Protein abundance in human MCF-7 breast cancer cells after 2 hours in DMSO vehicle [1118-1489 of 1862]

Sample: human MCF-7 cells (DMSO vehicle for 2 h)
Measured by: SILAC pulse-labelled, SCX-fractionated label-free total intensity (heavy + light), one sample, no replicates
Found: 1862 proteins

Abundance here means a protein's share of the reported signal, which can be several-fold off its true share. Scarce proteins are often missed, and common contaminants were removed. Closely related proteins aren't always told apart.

gene,name,share (ppm)
MYH10,Myosin-10,50
PNN,Pinin,50
GFUS,GDP-L-fucose synthase,50
DTD1,D-aminoacyl-tRNA deacylase 1,50
PAFAH1B1,Platelet-activating factor acetylhydrolase IB subunit beta,50
USP39,Ubiquitin carboxyl-terminal hydrolase 39,50
POLE4,DNA polymerase epsilon subunit 4,50
C12orf57,Protein C10,49
CIRBP,Cold-inducible RNA-binding protein,49
COX6B1,Cytochrome c oxidase subunit 6B1,49
GLRX5,"Glutaredoxin-related protein 5, mitochondrial",49
TIAL1,Nucleolysin TIAR,49
PAXX,Protein PAXX,49
AP1S1,AP-1 complex subunit sigma-1A,49
UBE2D3,Ubiquitin-conjugating enzyme E2 D3,49
VTA1,Vacuolar protein sorting-associated protein VTA1 homolog,49
SUCLG2,"Succinate--CoA ligase [GDP-forming] subunit beta, mitochondrial",49
OSBP,Oxysterol-binding protein 1,49
VPS4A,Vacuolar protein sorting-associated protein 4A,49
SSR4,Translocon-associated protein subunit delta,48
NUP93,Nuclear pore complex protein Nup93,48
MYO6,Unconventional myosin-VI,48
XPNPEP1,Xaa-Pro aminopeptidase 1,48
CAPZA2,F-actin-capping protein subunit alpha-2,48
RAP1BL/RAP1B/RAP1A,Ras-related protein Rap-1b-like protein,48
MCTS1,Malignant T-cell-amplified sequence 1,48
DYNC1LI1,Cytoplasmic dynein 1 light intermediate chain 1,47
PPP6C,Serine/threonine-protein phosphatase 6 catalytic subunit,47
RAC1/RAC3,Ras-related C3 botulinum toxin substrate 1,47
TPM1,Tropomyosin alpha-1 chain,47
NRBP1,Nuclear receptor-binding protein,47
TBCB,Tubulin-folding cofactor B,46
HADH,"Hydroxyacyl-coenzyme A dehydrogenase, mitochondrial",46
TCOF1,Treacle protein,46
ADISSP,Adipose-secreted signaling protein,46
PPP3R1,Calcineurin subunit B type 1,46
HAT1,Histone acetyltransferase type B catalytic subunit,45
SARNP,SAP domain-containing ribonucleoprotein,45
MOV10,Helicase MOV-10,45
HSPA4L,Heat shock 70 kDa protein 4L,45
TSG101,Tumor susceptibility gene 101 protein,45
RAB5C,Ras-related protein Rab-5C,45
TXNDC17,Thioredoxin domain-containing protein 17,45
H3-3A/H3C1/H3-4/…,Histone H3.3,45
CDC42,Cell division control protein 42 homolog,44
RAB10,Ras-related protein Rab-10,44
PPCDC,Phosphopantothenoylcysteine decarboxylase,44
PIN4,Peptidyl-prolyl cis-trans isomerase NIMA-interacting 4,44
SMARCC1,SWI/SNF complex subunit SMARCC1,44
LARP1,La-related protein 1,44
DUSP23,Dual specificity protein phosphatase 23,44
BCAP31,B-cell receptor-associated protein 31,44
SEC24B,Protein transport protein Sec24B,43
PEPD,Xaa-Pro dipeptidase,43
ASMTL,Probable bifunctional dTTP/UTP pyrophosphatase/methyltransferase protein,43
NPEPL1,Probable aminopeptidase NPEPL1,43
DNAJC7,DnaJ homolog subfamily C member 7,42
CTCF,Transcriptional repressor CTCF,42
OGFOD1,Prolyl 3-hydroxylase OGFOD1,42
XPO5,Exportin-5,42
GET4,Golgi to ER traffic protein 4 homolog,42
HGS,Hepatocyte growth factor-regulated tyrosine kinase substrate,42
BOP1,Ribosome biogenesis protein BOP1,42
ATP2A2,Sarcoplasmic/endoplasmic reticulum calcium ATPase 2,42
SNX6,Sorting nexin-6,42
UBTF,Nucleolar transcription factor 1,42
UBE4A,Ubiquitin conjugation factor E4 A,41
ENO2,Gamma-enolase,41
ZNF326,DBIRD complex subunit ZNF326,41
MRPL12,Large ribosomal subunit protein bL12m,41
TRMT112,Multifunctional methyltransferase subunit TRM112-like protein,41
EIF3J,Eukaryotic translation initiation factor 3 subunit J,41
TCERG1,Transcription elongation regulator 1,41
MSH2,DNA mismatch repair protein Msh2,41
ATXN2L,Ataxin-2-like protein,41
DRG1,Developmentally-regulated GTP-binding protein 1,41
SCAMP3,Secretory carrier-associated membrane protein 3,41
SGTA,Small glutamine-rich tetratricopeptide repeat-containing protein alpha,41
COPS2,COP9 signalosome complex subunit 2,40
EIF2D,Eukaryotic translation initiation factor 2D,40
GCSH,"Glycine cleavage system H protein, mitochondrial",40
EIF3M,Eukaryotic translation initiation factor 3 subunit M,40
RAE1,mRNA export factor RAE1,40
GAK,Cyclin-G-associated kinase,39
VBP1,Prefoldin subunit 3,39
TRAFD1,TRAF-type zinc finger domain-containing protein 1,39
ARPC5L,Actin-related protein 2/3 complex subunit 5-like protein,39
LGALSL,Galectin-related protein,39
OSBPL9,Oxysterol-binding protein-related protein 9,39
LCP1,Plastin-2,39
TMED9,Transmembrane emp24 domain-containing protein 9,38
EIF3L,Eukaryotic translation initiation factor 3 subunit L,38
SAP18,Histone deacetylase complex subunit SAP18,38
WDR77,Methylosome protein WDR77,38
HK1,Hexokinase-1,38
UBE2I,SUMO-conjugating enzyme UBC9,38
PTGR1,Prostaglandin reductase 1,38
COL6A1,Collagen alpha-1(VI) chain,38
GNS,N-acetylglucosamine-6-sulfatase,38
PRKRA,Interferon-inducible double-stranded RNA-dependent protein kinase activator A,38
LSM2,U6 snRNA-associated Sm-like protein LSm2,38
RFC2,Replication factor C subunit 2,38
GATAD2A,Transcriptional repressor p66-alpha,38
VPS45,Vacuolar protein sorting-associated protein 45,37
ANKRD39,Ankyrin repeat domain-containing protein 39,37
LACTB2,Endoribonuclease LACTB2,37
ZPR1,Zinc finger protein ZPR1,37
HNRNPLL,Heterogeneous nuclear ribonucleoprotein L-like,37
SRP54,Signal recognition particle subunit SRP54,37
RPL37A,Large ribosomal subunit protein eL43,37
GALE,UDP-glucose 4-epimerase,36
GPS1,COP9 signalosome complex subunit 1,36
ZW10,Centromere/kinetochore protein zw10 homolog,36
SYNGR2,Synaptogyrin-2,36
NAXE,NAD(P)H-hydrate epimerase,36
SEPHS1,"Selenide, water dikinase 1",36
PRRC2C,Protein PRRC2C,36
SMS,Spermine synthase,36
ASAH1,Acid ceramidase,36
LUC7L3,Luc7-like protein 3,35
ATP5F1C,"ATP synthase F(1) complex subunit gamma, mitochondrial",35
GLUL,Glutamine synthetase,35
NACC1,Nucleus accumbens-associated protein 1,35
USP10,Ubiquitin carboxyl-terminal hydrolase 10,35
EIF2B3,Translation initiation factor eIF2B subunit gamma,35
MTA2,Metastasis-associated protein MTA2,35
SMU1,WD40 repeat-containing protein SMU1,35
FABP5,Fatty acid-binding protein 5,35
SMARCA5,SWI/SNF-related matrix-associated actin-dependent regulator of chromatin subfamily A member 5,35
WDR26,WD repeat-containing protein 26,35
BAG1,BAG family molecular chaperone regulator 1,35
NOL3,Nucleolar protein 3,35
ZC3H15,Zinc finger CCCH domain-containing protein 15,35
PITPNA,Phosphatidylinositol transfer protein alpha isoform,34
BAG6,Large proline-rich protein BAG6,34
GLB1,Beta-galactosidase,34
CARS1,"Cysteine--tRNA ligase, cytoplasmic",34
LRPAP1,Alpha-2-macroglobulin receptor-associated protein,34
NUDT3,Diphosphoinositol polyphosphate phosphohydrolase 1,34
DDX46,Probable ATP-dependent RNA helicase DDX46,34
S100A6,Protein S100-A6,34
ARPC5,Actin-related protein 2/3 complex subunit 5,34
LRRC47,Leucine-rich repeat-containing protein 47,34
RPP30,Ribonuclease P protein subunit p30,34
POLR2H,"DNA-directed RNA polymerases I, II, and III subunit RPABC3",33
ABCF2,ATP-binding cassette sub-family F member 2,33
USP15,Ubiquitin carboxyl-terminal hydrolase 15,33
NCKAP1,Nck-associated protein 1,33
LMCD1,LIM and cysteine-rich domains protein 1,33
PNPO,Pyridoxine-5'-phosphate oxidase,33
DNAJC13,DnaJ homolog subfamily C member 13,33
SNW1,SNW domain-containing protein 1,33
SNX12,Sorting nexin-12,33
NCAPD2,Condensin complex subunit 1,33
REEP5,Receptor expression-enhancing protein 5,33
RPS6KA1/RPS6KA3/RPS6KA2,Ribosomal protein S6 kinase alpha-1,33
CASP6,Caspase-6,33
CHMP5,Charged multivesicular body protein 5,33
EXOSC5,Exosome complex component RRP46,33
ACADSB,"Short/branched chain specific acyl-CoA dehydrogenase, mitochondrial",32
PRPF3,U4/U6 small nuclear ribonucleoprotein Prp3,32
PPFIA1,Liprin-alpha-1,32
ALAD,Delta-aminolevulinic acid dehydratase,32
MANF,Mesencephalic astrocyte-derived neurotrophic factor,32
NUDT2,Bis(5'-nucleosyl)-tetraphosphatase [asymmetrical],32
CDK2,Cyclin-dependent kinase 2,32
BRK1,Protein BRICK1,32
EEF1E1,Eukaryotic translation elongation factor 1 epsilon-1,32
CHLSN,Protein cholesin,32
UBA3,NEDD8-activating enzyme E1 catalytic subunit,31
AKAP17A,A-kinase anchor protein 17A,31
EIF2B1,Translation initiation factor eIF2B subunit alpha,31
HINT2,Adenosine 5'-monophosphoramidase HINT2,31
PDLIM1,PDZ and LIM domain protein 1,31
UBFD1,Ubiquitin domain-containing protein UBFD1,31
DARS2,"Aspartate--tRNA ligase, mitochondrial",31
LYPLA2,Acyl-protein thioesterase 2,31
PPIL1,Peptidyl-prolyl cis-trans isomerase-like 1,30
ARFIP2,Arfaptin-2,30
DOHH,Deoxyhypusine hydroxylase,30
BROX,BRO1 domain-containing protein BROX,30
GMPPB,Mannose-1-phosphate guanylyltransferase catalytic subunit beta,30
UROD,Uroporphyrinogen decarboxylase,30
PPP6R3,Serine/threonine-protein phosphatase 6 regulatory subunit 3,30
PSPH,Phosphoserine phosphatase,30
RPN2,Dolichyl-diphosphooligosaccharide--protein glycosyltransferase subunit 2,30
AP1M2,AP-1 complex subunit mu-2,30
CHMP1A,Charged multivesicular body protein 1a,30
GSTM3,Glutathione S-transferase Mu 3,30
NDUFV2,"NADH dehydrogenase [ubiquinone] flavoprotein 2, mitochondrial",30
AP1M1,AP-1 complex subunit mu-1,30
PBDC1,Protein PBDC1,30
PLPBP,Pyridoxal phosphate homeostasis protein,30
RSL1D1,Ribosomal L1 domain-containing protein 1,30
MYBBP1A,Myb-binding protein 1A,29
RAD21,Double-strand-break repair protein rad21 homolog,29
DNMT1,DNA (cytosine-5)-methyltransferase 1,29
RABL6,Rab-like protein 6,29
CRELD2,Protein disulfide isomerase CRELD2,29
DDX39A,ATP-dependent RNA helicase DDX39A,29
POLR2I,DNA-directed RNA polymerase II subunit RPB9,29
CELSR2,Cadherin EGF LAG seven-pass G-type receptor 2,29
NOP58,Nucleolar protein 58,29
RPIA,Ribose-5-phosphate isomerase,29
PBK,Lymphokine-activated killer T-cell-originated protein kinase,29
SLTM,SAFB-like transcription modulator,29
ARHGEF1,Rho guanine nucleotide exchange factor 1,29
NOP56,Nucleolar protein 56,28
THOC2,THO complex subunit 2,28
HSPA14,Heat shock 70 kDa protein 14,28
RAB3D,Ras-related protein Rab-3D,28
ZYX,Zyxin,28
PPP1R12A,Protein phosphatase 1 regulatory subunit 12A,28
USO1,General vesicular transport factor p115,28
COX7A2,"Cytochrome c oxidase subunit 7A2, mitochondrial",28
PPIF,"Peptidyl-prolyl cis-trans isomerase F, mitochondrial",28
HSPBP1,Hsp70-binding protein 1,28
TXLNA,Alpha-taxilin,28
SF3A2,Splicing factor 3A subunit 2,27
MRTO4,mRNA turnover protein 4 homolog,27
PMPCA,Mitochondrial-processing peptidase subunit alpha,27
NCBP2,Nuclear cap-binding protein subunit 2,27
NMT1,Glycylpeptide N-tetradecanoyltransferase 1,27
ELAC2,Zinc phosphodiesterase ELAC protein 2,27
CD81,CD81 antigen,27
CAMK2D,Calcium/calmodulin-dependent protein kinase type II subunit delta,27
LSM14B,Protein LSM14 homolog B,27
CYRIB,CYFIP-related Rac1 interactor B,27
GRWD1,Glutamate-rich WD repeat-containing protein 1,27
RAB1A,Ras-related protein Rab-1A,27
SNRNP40,U5 small nuclear ribonucleoprotein 40 kDa protein,27
SMC4,Structural maintenance of chromosomes protein 4,27
SUCLG1,"Succinate--CoA ligase [ADP/GDP-forming] subunit alpha, mitochondrial",27
CSNK2B,Casein kinase II subunit beta,26
GGH,Gamma-glutamyl hydrolase,26
PFDN4,Prefoldin subunit 4,26
RAB8A,Ras-related protein Rab-8A,26
PTBP3,Polypyrimidine tract-binding protein 3,26
PDS5A,Sister chromatid cohesion protein PDS5 homolog A,26
CPNE1,Copine-1,26
URM1,Ubiquitin-related modifier 1,26
SORT1,Sortilin,26
FXR1,RNA-binding protein FXR1,26
MTA1,Metastasis-associated protein MTA1,26
CBX1,Chromobox protein homolog 1,26
CUL3,Cullin-3,26
DNAJC8,DnaJ homolog subfamily C member 8,25
TRIR,Telomerase RNA component interacting RNase,25
NPLOC4,Nuclear protein localization protein 4 homolog,25
TJP2,Tight junction protein 2,25
ALDH5A1,"Succinate-semialdehyde dehydrogenase, mitochondrial",25
COA4,"Cytochrome c oxidase assembly factor 4 homolog, mitochondrial",25
GLRX,Glutaredoxin-1,25
NCAPG,Condensin complex subunit 3,25
DHFR,Dihydrofolate reductase,25
EXOSC9,Exosome complex component RRP45,25
AACS,Acetoacetyl-CoA synthetase,25
LRATD2,Protein LRATD2,25
NUP88,Nuclear pore complex protein Nup88,25
ADSS2,Adenylosuccinate synthetase isozyme 2,25
LSS,Lanosterol synthase,25
PSMF1,Proteasome inhibitor PI31 subunit,24
NDUFS3,"NADH dehydrogenase [ubiquinone] iron-sulfur protein 3, mitochondrial",24
PRKAA1,5'-AMP-activated protein kinase catalytic subunit alpha-1,24
POLR2E,"DNA-directed RNA polymerases I, II, and III subunit RPABC1",24
DHX38,Pre-mRNA-splicing factor ATP-dependent RNA helicase PRP16,24
PEF1,Peflin,24
PPP1CC,Serine/threonine-protein phosphatase PP1-gamma catalytic subunit,24
AKT1,RAC-alpha serine/threonine-protein kinase,24
PCYT1A/PCYT1B,Choline-phosphate cytidylyltransferase A,24
NIPSNAP3A,Protein NipSnap homolog 3A,24
TTC1,Tetratricopeptide repeat protein 1,24
SNX27,Sorting nexin-27,24
KIFBP,KIF-binding protein,24
CTNND1,Catenin delta-1,24
CYFIP1/CYFIP2,Cytoplasmic FMR1-interacting protein 1,24
DDAH2,Putative hydrolase DDAH2,24
SLC2A1,"Solute carrier family 2, facilitated glucose transporter member 1",23
NUDCD1,NudC domain-containing protein 1,23
VAMP3/VAMP2,Vesicle-associated membrane protein 3,23
DCUN1D1,DCN1-like protein 1,23
FN1,Fibronectin,23
PPP4C,Serine/threonine-protein phosphatase 4 catalytic subunit,23
U2SURP,U2 snRNP-associated SURP motif-containing protein,23
PLRG1,Pleiotropic regulator 1,23
SNX3,Sorting nexin-3,23
PDXDC1,Pyridoxal-dependent decarboxylase domain-containing protein 1,23
PRPF4,U4/U6 small nuclear ribonucleoprotein Prp4,23
EML4,Echinoderm microtubule-associated protein-like 4,23
VAPB,Vesicle-associated membrane protein-associated protein B/C,23
NLN,"Neurolysin, mitochondrial",23
RRS1,Ribosome biogenesis regulatory protein homolog,23
PSMD8,26S proteasome non-ATPase regulatory subunit 8,22
WDR82,WD repeat-containing protein 82,22
PDLIM5,PDZ and LIM domain protein 5,22
GSK3B,Glycogen synthase kinase-3 beta,22
SMARCE1,SWI/SNF-related matrix-associated actin-dependent regulator of chromatin subfamily E member 1,22
CYB5A,Cytochrome b5,22
DHX36,ATP-dependent DNA/RNA helicase DHX36,22
LSM1,U6 snRNA-associated Sm-like protein LSm1,22
ACIN1,Apoptotic chromatin condensation inducer in the nucleus,22
BAG3,BAG family molecular chaperone regulator 3,21
MRPS27,Small ribosomal subunit protein mS27,21
PYCR1,"Pyrroline-5-carboxylate reductase 1, mitochondrial",21
MRI1,Methylthioribose-1-phosphate isomerase,21
HK2,Hexokinase-2,21
ARFIP1,Arfaptin-1,21
TRIP11,Thyroid receptor-interacting protein 11,21
ITPA,Inosine triphosphate pyrophosphatase,21
TSFM,"Elongation factor Ts, mitochondrial",21
RAB21,Ras-related protein Rab-21,21
HEBP1,Heme-binding protein 1,20
PDCD10,Programmed cell death protein 10,20
APEH,Acylamino-acid-releasing enzyme,20
RAB3GAP2,Rab3 GTPase-activating protein non-catalytic subunit,20
MAP2K1,Dual specificity mitogen-activated protein kinase kinase 1,20
SCAF8,SR-related and CTD-associated factor 8,20
FAHD1,"Oxaloacetate tautomerase FAHD1, mitochondrial",20
TRIP13,Pachytene checkpoint protein 2 homolog,20
EMC8,ER membrane protein complex subunit 8,20
PAK4,Serine/threonine-protein kinase PAK 4,20
MCCC2,"Methylcrotonoyl-CoA carboxylase beta chain, mitochondrial",20
H1-4,Histone H1.4,20
SF3B6,Splicing factor 3B subunit 6,20
COPS5,COP9 signalosome complex subunit 5,20
IDH3G,"Isocitrate dehydrogenase [NAD] subunit gamma, mitochondrial",20
MMS19,MMS19 nucleotide excision repair protein homolog,20
GMPPA,Mannose-1-phosphate guanylyltransferase regulatory subunit alpha,20
PTGES2,Prostaglandin E synthase 2,20
PDS5B,Sister chromatid cohesion protein PDS5 homolog B,20
PRPSAP1,Phosphoribosyl pyrophosphate synthase-associated protein 1,20
LAMP1,Lysosome-associated membrane glycoprotein 1,19
SPC24,Kinetochore protein Spc24,19
SLIRP,"SRA stem-loop-interacting RNA-binding protein, mitochondrial",19
DNM1L,Dynamin-1-like protein,19
PPP4R2,Serine/threonine-protein phosphatase 4 regulatory subunit 2,19
GTF3C5,General transcription factor 3C polypeptide 5,19
TUBG1/TUBG2,Tubulin gamma-1 chain,19
PGM2,Phosphopentomutase,19
CYB5R3,NADH-cytochrome b5 reductase 3,19
ESRP1,Epithelial splicing regulatory protein 1,19
KPNA1,Importin subunit alpha-5,19
NUBP1,Cytosolic Fe-S cluster assembly factor NUBP1,19
TOMM34,Mitochondrial import receptor subunit TOM34,19
DDI2,Protein DDI1 homolog 2,19
BABAM2,BRISC and BRCA1-A complex member 2,19
H1-10,Histone H1.10,19
ATG3,Ubiquitin-like-conjugating enzyme ATG3,18
RAVER1,Ribonucleoprotein PTB-binding 1,18
CBS,Cystathionine beta-synthase,18
ATXN7L3B,Ataxin-7-like protein 3B,18
PWP1,Periodic tryptophan protein 1 homolog,18
GPHN,Gephyrin,18
NELFB,Negative elongation factor B,18
PPP4R3A,Serine/threonine-protein phosphatase 4 regulatory subunit 3A,18
TCF25,Ribosome quality control complex subunit TCF25,18
LANCL2,LanC-like protein 2,18
AP3D1,AP-3 complex subunit delta-1,18
CNPY3,Protein canopy homolog 3,18
KPNA3,Importin subunit alpha-4,18
ACY1,Aminoacylase-1,18
NUP155,Nuclear pore complex protein Nup155,18
F11R,Junctional adhesion molecule A,18
SCPEP1,Retinoid-inducible serine carboxypeptidase,18
PMM2,Phosphomannomutase 2,18
RGS10,Regulator of G-protein signaling 10,18
GRPEL1,"GrpE protein homolog 1, mitochondrial",18
MAPK15,Mitogen-activated protein kinase 15,17
DDOST,Dolichyl-diphosphooligosaccharide--protein glycosyltransferase 48 kDa subunit,17
GATD3,"Glutamine amidotransferase-like class 1 domain-containing protein 3, mitochondrial",17
NPC2,NPC intracellular cholesterol transporter 2,17
SEC23A,Protein transport protein Sec23A,17